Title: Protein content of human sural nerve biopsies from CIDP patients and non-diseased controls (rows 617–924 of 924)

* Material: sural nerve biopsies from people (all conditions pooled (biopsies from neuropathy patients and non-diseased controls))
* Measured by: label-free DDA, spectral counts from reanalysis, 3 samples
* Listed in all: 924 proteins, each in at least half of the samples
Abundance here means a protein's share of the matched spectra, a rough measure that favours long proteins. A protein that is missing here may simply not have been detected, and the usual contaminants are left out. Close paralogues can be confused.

617. AP-2 complex subunit beta (AP2B1) — 130 ppm
618. Small ribosomal subunit protein uS17 (RPS11) — 130 ppm
619. Large ribosomal subunit protein eL8 (RPL7A) — 130 ppm
620. Complement component C8 gamma chain (C8G) — 130 ppm
621. Myosin-10 (MYH10) — 130 ppm
622. Transmembrane glycoprotein NMB (GPNMB) — 130 ppm
623. Acylamino-acid-releasing enzyme (APEH) — 130 ppm
624. Adenosine 5'-monophosphoramidase HINT1 (HINT1) — 130 ppm
625. Basal cell adhesion molecule (BCAM) — 130 ppm
626. 3-hydroxyacyl-CoA dehydrogenase type-2 (HSD17B10) — 130 ppm
627. Dynamin-2 (DNM2) — 130 ppm
628. Glutamine amidotransferase-like class 1 domain-containing protein 3, mitochondrial (GATD3) — 130 ppm
629. Platelet-activating factor acetylhydrolase IB subunit alpha2 (PAFAH1B2) — 130 ppm
630. Cytochrome c1, heme protein, mitochondrial (CYC1) — 130 ppm
631. Complement factor I (CFI) — 120 ppm
632. Serine/threonine-protein phosphatase 2A 65 kDa regulatory subunit A alpha isoform (PPP2R1A) — 120 ppm
633. Serum amyloid A-4 protein (SAA4) — 120 ppm
634. Programmed cell death 6-interacting protein (PDCD6IP) — 120 ppm
635. Ras-related protein Rab-1B (RAB1B) — 120 ppm
636. DNA repair nuclease/redox regulator APEX1 (APEX1) — 120 ppm
637. Dolichyl-diphosphooligosaccharide--protein glycosyltransferase 48 kDa subunit (DDOST) — 120 ppm
638. Small ribosomal subunit protein eS25 (RPS25) — 120 ppm
639. Serpin B6 (SERPINB6) — 120 ppm
640. EMILIN-3 (EMILIN3) — 120 ppm
641. Calpain-2 catalytic subunit (CAPN2) — 120 ppm
642. Troponin T, fast skeletal muscle (TNNT3) — 120 ppm
643. Thioredoxin-like protein 1 (TXNL1) — 120 ppm
644. Neuronal growth regulator 1 (NEGR1) — 120 ppm
645. Ribose-phosphate pyrophosphokinase 1 (PRPS1) — 120 ppm
646. 26S proteasome non-ATPase regulatory subunit 11 (PSMD11) — 120 ppm
647. Sorbin and SH3 domain-containing protein 2 (SORBS2) — 120 ppm
648. Rab GDP dissociation inhibitor alpha (GDI1) — 120 ppm
649. Hydroxyacyl-coenzyme A dehydrogenase, mitochondrial (HADH) — 120 ppm
650. ATP-citrate synthase (ACLY) — 120 ppm
651. AP-2 complex subunit mu (AP2M1) — 120 ppm
652. Isocitrate dehydrogenase [NADP], mitochondrial (IDH2) — 120 ppm
653. Pyruvate dehydrogenase E1 component subunit beta, mitochondrial (PDHB) — 120 ppm
654. cAMP-dependent protein kinase catalytic subunit alpha (PRKACA) — 120 ppm
655. PDZ and LIM domain protein 1 (PDLIM1) — 120 ppm
656. Proteasome subunit alpha type-6 (PSMA6) — 120 ppm
657. Transcriptional activator protein Pur-alpha (PURA) — 120 ppm
658. Far upstream element-binding protein 2 (KHSRP) — 120 ppm
659. Small ribosomal subunit protein eS17 (RPS17) — 120 ppm
660. Transmembrane protein 43 (TMEM43) — 120 ppm
661. Alpha-1-acid glycoprotein 2 (ORM2) — 120 ppm
662. ADP-ribosylation factor 1 (ARF1) — 120 ppm
663. Complement C1r subcomponent (C1R) — 120 ppm
664. Large ribosomal subunit protein eL30 (RPL30) — 120 ppm
665. Complement component C8 beta chain (C8B) — 120 ppm
666. Copine-1 (CPNE1) — 120 ppm
667. Plasmolipin (PLLP) — 110 ppm
668. Protein kinase C alpha type (PRKCA) — 110 ppm
669. Tubulin alpha-4A chain (TUBA4A) — 110 ppm
670. Fumarate hydratase, mitochondrial (FH) — 110 ppm
671. Small ribosomal subunit protein eS6 (RPS6) — 110 ppm
672. Extended synaptotagmin-1 (ESYT1) — 110 ppm
673. Aquaporin-1 (AQP1) — 110 ppm
674. Small ribosomal subunit protein uS14 (RPS29) — 110 ppm
675. Glutathione S-transferase LANCL1 (LANCL1) — 110 ppm
676. Large ribosomal subunit protein uL16 (RPL10) — 110 ppm
677. Stress-induced-phosphoprotein 1 (STIP1) — 110 ppm
678. Thy-1 membrane glycoprotein (THY1) — 110 ppm
679. Serine/arginine-rich splicing factor 1 (SRSF1) — 110 ppm
680. Complement C1s subcomponent (C1S) — 110 ppm
681. Beta-2-microglobulin (B2M) — 110 ppm
682. Tropomodulin-3 (TMOD3) — 110 ppm
683. Small ribosomal subunit protein eS19 (RPS19) — 110 ppm
684. Thrombospondin-4 (THBS4) — 110 ppm
685. RNA-binding motif protein, X chromosome (RBMX) — 110 ppm
686. AP-2 complex subunit alpha-1 (AP2A1) — 110 ppm
687. Ras-related protein Rab-5B (RAB5B) — 100 ppm
688. Chondroitin sulfate proteoglycan 4 (CSPG4) — 100 ppm
689. Neural cell adhesion molecule L1 (L1CAM) — 100 ppm
690. Advillin (AVIL) — 100 ppm
691. Beta-enolase (ENO3) — 100 ppm
692. V-type proton ATPase subunit E 1 (ATP6V1E1) — 100 ppm
693. Delta(3,5)-Delta(2,4)-dienoyl-CoA isomerase, mitochondrial (ECH1) — 100 ppm
694. Sorbitol dehydrogenase (SORD) — 99 ppm
695. Alpha-aminoadipic semialdehyde dehydrogenase (ALDH7A1) — 99 ppm
696. Purine nucleoside phosphorylase (PNP) — 99 ppm
697. Integrin alpha-1 (ITGA1) — 99 ppm
698. Heterogeneous nuclear ribonucleoprotein A0 (HNRNPA0) — 99 ppm
699. Enoyl-CoA hydratase, mitochondrial (ECHS1) — 99 ppm
700. Choline transporter-like protein 2 (SLC44A2) — 99 ppm
701. UTP--glucose-1-phosphate uridylyltransferase (UGP2) — 99 ppm
702. Sarcoplasmic/endoplasmic reticulum calcium ATPase 2 (ATP2A2) — 99 ppm
703. Immunoglobulin kappa variable 4-1 (IGKV4-1) — 99 ppm
704. Actin-related protein 2/3 complex subunit 3 (ARPC3) — 99 ppm
705. Glutathione hydrolase 5 proenzyme (GGT5) — 99 ppm
706. Heterogeneous nuclear ribonucleoprotein H3 (HNRNPH3) — 99 ppm
707. Heterogeneous nuclear ribonucleoprotein L (HNRNPL) — 99 ppm
708. Prothymosin alpha (PTMA) — 99 ppm
709. ATP-dependent RNA helicase A (DHX9) — 99 ppm
710. GTP:AMP phosphotransferase AK3, mitochondrial (AK3) — 99 ppm
711. Sorting nexin-3 (SNX3) — 99 ppm
712. Septin-11 (SEPTIN11) — 99 ppm
713. Ras-related protein Rab-8A (RAB8A) — 99 ppm
714. Very-long-chain 3-oxoacyl-CoA reductase (HSD17B12) — 99 ppm
715. Large ribosomal subunit protein uL1 (RPL10A) — 99 ppm
716. Large ribosomal subunit protein uL29 (RPL35) — 99 ppm
717. Platelet-activating factor acetylhydrolase IB subunit alpha1 (PAFAH1B3) — 95 ppm
718. LIM domain-binding protein 3 (LDB3) — 92 ppm
719. Myosin regulatory light chain 11 (MYL11) — 92 ppm
720. Choline transporter-like protein 1 (SLC44A1) — 92 ppm
721. cAMP-dependent protein kinase type II-alpha regulatory subunit (PRKAR2A) — 92 ppm
722. Erlin-2 (ERLIN2) — 92 ppm
723. Methylmalonate-semialdehyde/malonate-semialdehyde dehydrogenase [acylating], mitochondrial (ALDH6A1) — 92 ppm
724. Small ribosomal subunit protein eS21 (RPS21) — 92 ppm
725. Inorganic pyrophosphatase (PPA1) — 92 ppm
726. Vitamin K-dependent protein S (PROS1) — 92 ppm
727. Ras-related protein Ral-A (RALA) — 92 ppm
728. Tropomodulin-2 (TMOD2) — 92 ppm
729. B-cell receptor-associated protein 31 (BCAP31) — 92 ppm
730. Myristoylated alanine-rich C-kinase substrate (MARCKS) — 92 ppm
731. Putative cytochrome b-c1 complex subunit Rieske-like protein 1 (UQCRFS1P1) — 92 ppm
732. Serine/arginine-rich splicing factor 3 (SRSF3) — 92 ppm
733. Flotillin-1 (FLOT1) — 92 ppm
734. Large ribosomal subunit protein eL29 (RPL29) — 92 ppm
735. Large ribosomal subunit protein eL33 (RPL35A) — 92 ppm
736. Leukotriene A-4 hydrolase (LTA4H) — 92 ppm
737. Elongation factor 1-delta (EEF1D) — 92 ppm
738. Ubiquitin-conjugating enzyme E2 variant 1 (UBE2V1) — 92 ppm
739. Complement C1q subcomponent subunit A (C1QA) — 92 ppm
740. Biliverdin reductase A (BLVRA) — 92 ppm
741. Glutamate--cysteine ligase catalytic subunit (GCLC) — 86 ppm
742. Apolipoprotein L1 (APOL1) — 85 ppm
743. Catechol O-methyltransferase (COMT) — 85 ppm
744. Large ribosomal subunit protein eL32 (RPL32) — 85 ppm
745. Nuclear transport factor 2 (NUTF2) — 85 ppm
746. High mobility group nucleosome-binding domain-containing protein 4 (HMGN4) — 85 ppm
747. CD5 antigen-like (CD5L) — 85 ppm
748. Aflatoxin B1 aldehyde reductase member 2 (AKR7A2) — 82 ppm
749. KN motif and ankyrin repeat domain-containing protein 2 (KANK2) — 82 ppm
750. Ectonucleoside triphosphate diphosphohydrolase 2 (ENTPD2) — 82 ppm
751. Acyl-CoA-binding protein (DBI) — 82 ppm
752. Interleukin enhancer-binding factor 3 (ILF3) — 82 ppm
753. Agrin (AGRN) — 82 ppm
754. Ras-related protein Rab-10 (RAB10) — 82 ppm
755. ATP synthase F(1) complex subunit gamma, mitochondrial (ATP5F1C) — 82 ppm
756. Receptor expression-enhancing protein 5 (REEP5) — 82 ppm
757. Large ribosomal subunit protein eL20 (RPL18A) — 82 ppm
758. Histone H1.10 (H1-10) — 82 ppm
759. Phospholipase A2, membrane associated (PLA2G2A) — 82 ppm
760. Dynactin subunit 2 (DCTN2) — 82 ppm
761. Succinate dehydrogenase [ubiquinone] iron-sulfur subunit, mitochondrial (SDHB) — 82 ppm
762. Small ribosomal subunit protein uS10 (RPS20) — 82 ppm
763. Small ribosomal subunit protein eS24 (RPS24) — 82 ppm
764. Heterogeneous nuclear ribonucleoprotein U-like protein 2 (HNRNPUL2) — 82 ppm
765. Palladin (PALLD) — 82 ppm
766. Immunoglobulin heavy variable 1-18 (IGHV1-18) — 82 ppm
767. Proteasome subunit alpha type-1 (PSMA1) — 82 ppm
768. Thyroxine-binding globulin (SERPINA7) — 82 ppm
769. Interleukin enhancer-binding factor 2 (ILF2) — 82 ppm
770. 26S proteasome regulatory subunit 6A (PSMC3) — 82 ppm
771. Aspartate--tRNA ligase, cytoplasmic (DARS1) — 82 ppm
772. Coactosin-like protein (COTL1) — 82 ppm
773. Proteasome activator complex subunit 2 (PSME2) — 82 ppm
774. Kallistatin (SERPINA4) — 82 ppm
775. Protein S100-A6 (S100A6) — 82 ppm
776. Prohibitin 1 (PHB1) — 82 ppm
777. Small ribosomal subunit protein eS26 (RPS26) — 82 ppm
778. Protein SET (SET) — 82 ppm
779. Vesicle-associated membrane protein-associated protein A (VAPA) — 82 ppm
780. Hydroxyacylglutathione hydrolase, mitochondrial (HAGH) — 76 ppm
781. ATP-dependent 6-phosphofructokinase, muscle type (PFKM) — 76 ppm
782. Troponin I, slow skeletal muscle (TNNI1) — 76 ppm
783. Protein phosphatase 1F (PPM1F) — 76 ppm
784. Myosin-14 (MYH14) — 76 ppm
785. Glutathione reductase, mitochondrial (GSR) — 76 ppm
786. Small ribosomal subunit protein uS11 (RPS14) — 76 ppm
787. PDZ and LIM domain protein 3 (PDLIM3) — 76 ppm
788. PDZ and LIM domain protein 2 (PDLIM2) — 76 ppm
789. SH3 domain-binding glutamic acid-rich-like protein 3 (SH3BGRL3) — 76 ppm
790. Serine/threonine-protein phosphatase CPPED1 (CPPED1) — 76 ppm
791. Podocan (PODN) — 76 ppm
792. Four and a half LIM domains protein 2 (FHL2) — 76 ppm
793. F-actin-capping protein subunit alpha-1 (CAPZA1) — 76 ppm
794. Coronin-1B (CORO1B) — 76 ppm
795. Spermidine synthase (SRM) — 76 ppm
796. Immunoglobulin lambda variable 1-51 (IGLV1-51) — 76 ppm
797. Dematin (DMTN) — 69 ppm
798. Troponin I, fast skeletal muscle (TNNI2) — 69 ppm
799. Ester hydrolase C11orf54 (C11orf54) — 66 ppm
800. Haptoglobin-related protein (HPR) — 66 ppm
801. Macrophage migration inhibitory factor (MIF) — 66 ppm
802. Proliferation-associated protein 2G4 (PA2G4) — 66 ppm
803. Neprilysin (MME) — 66 ppm
804. Synaptic vesicle membrane protein VAT-1 homolog-like (VAT1L) — 66 ppm
805. Elongation factor 1-beta (EEF1B2) — 66 ppm
806. Non-POU domain-containing octamer-binding protein (NONO) — 66 ppm
807. Atlastin-3 (ATL3) — 66 ppm
808. Prostaglandin-H2 D-isomerase (PTGDS) — 66 ppm
809. 1,4-alpha-glucan-branching enzyme (GBE1) — 66 ppm
810. Non-selective voltage-gated ion channel VDAC3 (VDAC3) — 66 ppm
811. 2-oxoglutarate dehydrogenase complex component E1 (OGDH) — 66 ppm
812. Translationally-controlled tumor protein (TPT1) — 66 ppm
813. Calpastatin (CAST) — 66 ppm
814. Endoplasmic reticulum aminopeptidase 1 (ERAP1) — 66 ppm
815. Glutathione peroxidase 3 (GPX3) — 66 ppm
816. Dihydrolipoyl dehydrogenase, mitochondrial (DLD) — 66 ppm
817. Phosphoglucomutase-like protein 5 (PGM5) — 66 ppm
818. Proteasome subunit beta type-1 (PSMB1) — 66 ppm
819. Endonuclease domain-containing 1 protein (ENDOD1) — 66 ppm
820. Large ribosomal subunit protein uL22 (RPL17) — 66 ppm
821. 26S proteasome non-ATPase regulatory subunit 1 (PSMD1) — 66 ppm
822. Endoplasmic reticulum resident protein 29 (ERP29) — 66 ppm
823. Tapasin (TAPBP) — 66 ppm
824. Beta-2-syntrophin (SNTB2) — 66 ppm
825. Adipocyte plasma membrane-associated protein (APMAP) — 66 ppm
826. Complement component C6 (C6) — 66 ppm
827. Perilipin-3 (PLIN3) — 66 ppm
828. Large ribosomal subunit protein uL6 (RPL9) — 66 ppm
829. Glycine--tRNA ligase (GARS1) — 66 ppm
830. Single-stranded DNA-binding protein, mitochondrial (SSBP1) — 66 ppm
831. Rho GDP-dissociation inhibitor 2 (ARHGDIB) — 66 ppm
832. Saccharopine dehydrogenase-like oxidoreductase (SCCPDH) — 66 ppm
833. Dolichyl-diphosphooligosaccharide--protein glycosyltransferase subunit 2 (RPN2) — 66 ppm
834. Twinfilin-2 (TWF2) — 66 ppm
835. AH receptor-interacting protein (AIP) — 66 ppm
836. Syntenin-1 (SDCBP) — 66 ppm
837. HLA class II histocompatibility antigen, DRB1 beta chain (HLA-DRB1) — 66 ppm
838. Glypican-1 (GPC1) — 66 ppm
839. Lamina-associated polypeptide 2, isoforms beta/gamma (TMPO) — 66 ppm
840. Heterogeneous nuclear ribonucleoprotein M (HNRNPM) — 66 ppm
841. Rho GTPase-activating protein 1 (ARHGAP1) — 66 ppm
842. Eukaryotic translation initiation factor 3 subunit A (EIF3A) — 66 ppm
843. EGF-containing fibulin-like extracellular matrix protein 2 (EFEMP2) — 66 ppm
844. Sarcoplasmic/endoplasmic reticulum calcium ATPase 1 (ATP2A1) — 59 ppm
845. Amine oxidase [flavin-containing] B (MAOB) — 59 ppm
846. Gamma-synuclein (SNCG) — 59 ppm
847. Myomesin-2 (MYOM2) — 59 ppm
848. Cadherin-13 (CDH13) — 59 ppm
849. 14 kDa phosphohistidine phosphatase (PHPT1) — 59 ppm
850. Protein S100-A13 (S100A13) — 59 ppm
851. Microtubule-associated protein 1A (MAP1A) — 59 ppm
852. Tubulin-folding cofactor B (TBCB) — 59 ppm
853. Centrosomal protein of 170 kDa (CEP170) — 59 ppm
854. Ubiquitin-conjugating enzyme E2 N (UBE2N) — 59 ppm
855. Plexin domain-containing protein 2 (PLXDC2) — 59 ppm
856. Synaptopodin-2 (SYNPO2) — 59 ppm
857. Obg-like ATPase 1 (OLA1) — 59 ppm
858. 26S proteasome regulatory subunit 4 (PSMC1) — 59 ppm
859. Src substrate cortactin (CTTN) — 59 ppm
860. Disintegrin and metalloproteinase domain-containing protein 10 (ADAM10) — 59 ppm
861. Ras-related protein Rab-6A (RAB6A) — 59 ppm
862. Ankyrin-3 (ANK3) — 59 ppm
863. Catenin delta-1 (CTNND1) — 59 ppm
864. Immunoglobulin mu heavy chain (P0DOX6) — 59 ppm
865. Large ribosomal subunit protein uL5 (RPL11) — 59 ppm
866. Prostaglandin E synthase 3 (PTGES3) — 59 ppm
867. 26S proteasome non-ATPase regulatory subunit 2 (PSMD2) — 59 ppm
868. Galectin-3-binding protein (LGALS3BP) — 59 ppm
869. Protein PML (PML) — 59 ppm
870. Sorcin (SRI) — 59 ppm
871. Acidic leucine-rich nuclear phosphoprotein 32 family member A (ANP32A) — 59 ppm
872. 3-ketoacyl-CoA thiolase, mitochondrial (ACAA2) — 49 ppm
873. Aspartoacylase (ASPA) — 49 ppm
874. 6-phosphogluconolactonase (PGLS) — 49 ppm
875. Prenylcysteine oxidase 1 (PCYOX1) — 49 ppm
876. Electrogenic aspartate/glutamate antiporter SLC25A12, mitochondrial (SLC25A12) — 49 ppm
877. PDZ and LIM domain protein 4 (PDLIM4) — 49 ppm
878. Proteasome subunit beta type-3 (PSMB3) — 49 ppm
879. ATP synthase F(0) complex subunit e, mitochondrial (ATP5ME) — 49 ppm
880. Small nuclear ribonucleoprotein Sm D3 (SNRPD3) — 49 ppm
881. Poly [ADP-ribose] polymerase 1 (PARP1) — 49 ppm
882. Sodium/potassium-transporting ATPase subunit beta-1 (ATP1B1) — 49 ppm
883. Collagen alpha-2(V) chain (COL5A2) — 49 ppm
884. Sorting nexin-6 (SNX6) — 49 ppm
885. Sideroflexin-3 (SFXN3) — 49 ppm
886. Latent-transforming growth factor beta-binding protein 2 (LTBP2) — 49 ppm
887. Guanine nucleotide-binding protein subunit alpha-11 (GNA11) — 49 ppm
888. TAR DNA-binding protein 43 (TARDBP) — 49 ppm
889. Small nuclear ribonucleoprotein Sm D2 (SNRPD2) — 49 ppm
890. Cysteine and glycine-rich protein 2 (CSRP2) — 49 ppm
891. Glycogenin-1 (GYG1) — 49 ppm
892. Ubiquitin carboxyl-terminal hydrolase 5 (USP5) — 49 ppm
893. LIM and senescent cell antigen-like-containing domain protein 1 (LIMS1) — 49 ppm
894. 2,4-dienoyl-CoA reductase [(3E)-enoyl-CoA-producing], mitochondrial (DECR1) — 49 ppm
895. Large ribosomal subunit protein uL14 (RPL23) — 49 ppm
896. Glycine amidinotransferase, mitochondrial (GATM) — 49 ppm
897. Myeloid-associated differentiation marker (MYADM) — 49 ppm
898. Large ribosomal subunit protein eL24 (RPL24) — 49 ppm
899. Gamma-adducin (ADD3) — 49 ppm
900. Proteasome subunit alpha type-5 (PSMA5) — 49 ppm
901. RNA-binding protein FUS (FUS) — 49 ppm
902. EH domain-containing protein 1 (EHD1) — 49 ppm
903. Collagen alpha-1(VIII) chain (COL8A1) — 49 ppm
904. Sterol carrier protein 2 (SCP2) — 49 ppm
905. Alpha-soluble NSF attachment protein (NAPA) — 49 ppm
906. Coatomer subunit delta (ARCN1) — 49 ppm
907. Vesicle-fusing ATPase (NSF) — 49 ppm
908. Matrin-3 (MATR3) — 49 ppm
909. Hypoxanthine-guanine phosphoribosyltransferase (HPRT1) — 49 ppm
910. Cytochrome c oxidase subunit 2 (MT-CO2) — 49 ppm
911. Unconventional myosin-Id (MYO1D) — 49 ppm
912. Calponin-2 (CNN2) — 49 ppm
913. Histone H2A type 2-B (H2AC21) — 49 ppm
914. GTPase HRas (HRAS) — 49 ppm
915. Coatomer subunit gamma-2 (COPG2) — 49 ppm
916. Surfeit locus protein 4 (SURF4) — 49 ppm
917. Actin-related protein 2/3 complex subunit 5 (ARPC5) — 49 ppm
918. Protein NipSnap homolog 2 (NIPSNAP2) — 49 ppm
919. Tubulin-specific chaperone A (TBCA) — 49 ppm
920. Vacuolar protein sorting-associated protein 4B (VPS4B) — 49 ppm
921. Plasma kallikrein (KLKB1) — 49 ppm
922. Glutathione peroxidase 1 (GPX1) — 49 ppm
923. Small nuclear ribonucleoprotein-associated proteins B and B' (SNRPB) — 49 ppm
924. Enolase-phosphatase E1 (ENOPH1) — 49 ppm